== rps2, Small ribosomal subunit protein uS2c in Oryza sativa ==

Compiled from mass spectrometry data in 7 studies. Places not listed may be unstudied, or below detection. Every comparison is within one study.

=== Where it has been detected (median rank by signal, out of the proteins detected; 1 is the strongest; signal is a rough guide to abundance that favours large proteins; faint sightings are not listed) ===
leaf: no. 750 of 6200 (5 studies, 240 to 3100)
seedling: no. 880 of 4200 (1 study)
shoot: no. 3000 of 4300 (1 study)
seed: no. 3600 of 6000 (1 study)

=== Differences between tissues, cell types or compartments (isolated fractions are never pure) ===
seed vs leaf — Oryza sativa — 1.5x lower (n=3)